Pcdha4 – Protocadherin alpha-4 in Mus musculus

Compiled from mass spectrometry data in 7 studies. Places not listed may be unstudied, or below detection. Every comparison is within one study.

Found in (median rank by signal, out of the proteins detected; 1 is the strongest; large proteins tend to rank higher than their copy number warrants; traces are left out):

cerebrospinal fluid: rank 950 of 1900 (1 study)
hippocampal neurons: rank 2500 of 8000 (1 study)
muscle stem cells: rank 3800 of 6900 (1 study)
brain: rank 4400 of 7900 (2 studies, 2000 to 6900)
striatum: rank 4700 of 8800 (1 study)

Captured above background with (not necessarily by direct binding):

CNTNAP2 BioID pull-down vs luciferase BioID control [BioID streptavidin pull-downs from cultured mouse cortical neurons]: 2.8-fold (n=3)
anti-IgLON5 antibody-induced IgLON5 cluster proximity labeling vs control IgG labeling [primary hippocampal neurons from wild-type neonatal mice cultured to DIV12, biotinylated by antibody-guided proximity labeling]: 10-fold (n=4)